# PSPTO_4232 – TctC protein, putative, Pseudomonas syringae

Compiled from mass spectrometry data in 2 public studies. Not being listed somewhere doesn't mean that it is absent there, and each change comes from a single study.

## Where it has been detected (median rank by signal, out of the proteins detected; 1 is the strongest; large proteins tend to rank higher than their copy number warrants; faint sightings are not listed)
  cultured cells	#1800 of 3100 (1 study)
  leaf (Arabidopsis thaliana with Pseudomonas syringae)	#2900 of 5400 (1 study)

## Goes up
  fleQ deletion vs wild type — Pseudomonas syringae pv. tomato DC3000 cells grown in KB medium — 2.1× (n=4)

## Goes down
  evolved strains after long-term serial passaging vs ancestral strain — Pseudomonas syringae pv. tomato DC3000 cells grown in KB medium — 2.7× (n=3)